CELE_R12E2.13 MIR domain-containing protein in Caenorhabditis elegans

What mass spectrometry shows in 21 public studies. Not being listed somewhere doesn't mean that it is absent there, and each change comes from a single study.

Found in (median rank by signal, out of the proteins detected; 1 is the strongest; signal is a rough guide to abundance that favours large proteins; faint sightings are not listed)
* whole organism — rank 1200 of 4100 (6 studies, 970 to 2200)
* intestine — rank 880 of 2100 (1 study)
* whole body — rank 1400 of 5100 (4 studies, 870 to 1800)
* whole animal — rank 1500 of 4700 (4 studies, 1300 to 2000)
* larva — rank 1300 of 3300 (1 study)
* young adult — rank 1800 of 5200 (2 studies, 1700 to 1900)
* L4 larva — rank 1100 of 1700 (1 study)
* dauer larva — rank 1700 of 3100 (1 study)
* adult worm — rank 1400 of 2100 (1 study)
* gonad — rank 1700 of 2700 (1 study)

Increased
* whole daf-2(e1370) mutant Caenorhabditis elegans larvae | L3 larvae (exiting dauer) vs dauer larvae | 2.1-fold (n=3)
* insoluble protein aggregates from Caenorhabditis elegans | day 6 vs day 0, wild type | 1.6-fold (n=3)

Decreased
* whole adult Caenorhabditis elegans worms fed E. coli HT115 | adult day 12 vs adult day 2, both control RNAi | 1.7-fold (n=5)

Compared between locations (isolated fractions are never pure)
* Caenorhabditis elegans | gonad vs intestine, single-worm tissue | 12-fold lower (n=6)
* Caenorhabditis elegans | gonad vs intestine, tissue pooled from five worms | 11-fold lower (n=4)
* Caenorhabditis elegans | gonad vs intestine | 6.4-fold lower (n=3)